Calcitonin (Calca) in Mus musculus

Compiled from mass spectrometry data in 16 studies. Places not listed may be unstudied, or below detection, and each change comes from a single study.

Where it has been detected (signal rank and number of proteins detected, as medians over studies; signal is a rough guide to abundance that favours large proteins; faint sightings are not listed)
  cerebrospinal fluid; #310 of 900 (6 studies, 240 to 460)
  dorsal root ganglion; #2700 of 8800 (2 studies, 2400 to 2900)
  sciatic nerve; #2400 of 6400 (5 studies, 230 to 4200)

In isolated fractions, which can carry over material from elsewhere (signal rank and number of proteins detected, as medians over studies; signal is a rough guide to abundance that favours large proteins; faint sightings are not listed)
  brain, peptide fraction (molecular weight cut-off filtrate); #140 of 630 (1 study)

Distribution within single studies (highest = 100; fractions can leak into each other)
  sciatic nerve 100, dorsal root ganglion 72, dorsal spinal cord 16

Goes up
  4 weeks vs 1 week of age — brain of C57BL/6J mice — 2-fold (n=9)
  IL-4 vs untreated — cultured primary mouse mast cells — 1.8-fold (n=4)
  IgE and IL-33 vs untreated — cultured primary mouse mast cells — 3-fold (n=4)
  IL-4 and IL-33 vs untreated — cultured primary mouse mast cells — 7.6-fold (n=4)
  IgE, IL-4 and IL-33 vs untreated — cultured primary mouse mast cells — 6.4-fold (n=4)

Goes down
  A30P alpha-synuclein transgenic vs wild type, at 18 months of age — cerebrospinal fluid of mice — 1.9-fold (n=6)
  14-week-old vs 4-week-old females — sciatic nerve of C57BL/6J mice — 1.7-fold (n=3)
  spared nerve injury vs sham surgery, 14 days after — sciatic nerve of 4-week-old female mice — 2.9-fold (n=5)
  spared nerve injury vs sham surgery, 14 days after — sciatic nerve of 4-week-old male mice — 2.6-fold (n=6)
  high-pain neuromas vs uninjured intact nerves — sciatic nerve tissue of adult mice — 1.3-fold (n=6)

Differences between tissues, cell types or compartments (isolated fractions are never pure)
  dorsal spinal cord vs dorsal root ganglia — Mus musculus — 4.4-fold lower (n=6)